**NUDT5 ADP-sugar pyrophosphatase isoform 1 in Sus scrofa**

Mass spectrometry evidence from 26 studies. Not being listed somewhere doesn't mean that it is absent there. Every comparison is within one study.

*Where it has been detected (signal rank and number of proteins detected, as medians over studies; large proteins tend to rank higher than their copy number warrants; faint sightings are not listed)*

• oocytes  rank 320 of 1700 (1 study)
• pancreatic ductal organoids  rank 1100 of 8300 (1 study)
• pancreas  rank 970 of 6500 (2 studies, 720 to 1200)
• lung  rank 950 of 4200 (2 studies, 630 to 1300)
• pituitary gland  rank 1200 of 6400 (1 study)
• cerebral cortex  rank 1200 of 4600 (1 study)
• liver  rank 1100 of 3700 (2 studies, 1000 to 1200)
• sperm  rank 750 of 1500 (2 studies, 700 to 790)
• stomach pylorus  rank 1100 of 3000 (1 study)
• IPEC-J2 cells  rank 890 of 2000 (1 study)
• caudate nucleus  rank 1400 of 5100 (1 study)
• lung  rank 1100 of 2800 (2 studies, 630 to 1500)
• IPEC-J2 cells (Sus scrofa with Salmonella enterica)  rank 940 of 2100 (1 study)
• kidney  rank 1300 of 3300 (1 study)
• endometrium  rank 1600 of 5100 (1 study)
• duodenum  rank 1400 of 3500 (1 study)
• peripheral blood mononuclear cells  rank 1200 of 2800 (1 study)
• airway leukocytes  rank 1300 of 2400 (1 study)
• anterior pituitary cells  rank 2200 of 6400 (1 study)
• sperm  rank 1200 of 1700 (1 study)
• granulosa cells  rank 1900 of 4300 (1 study)
• lung lower lobe  rank 1800 of 3200 (1 study)
• lung upper lobe  rank 1800 of 2900 (1 study)
• distal colon  rank 1900 of 3200 (1 study)
• longissimus dorsi muscle  rank 2600 of 5100 (1 study)
• cecum  rank 2500 of 3500 (1 study)
• right atrium  rank 3000 of 5200 (1 study)
• left atrium  rank 3200 of 5200 (1 study)
• right ventricle  rank 3200 of 5000 (1 study)
• left ventricle  rank 3300 of 5000 (1 study)

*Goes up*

• antioxidant supplementation vs none, both on mycotoxin-contaminated diet — cytosolic fraction of kidney from weaned piglets — 1.7-fold (n=4)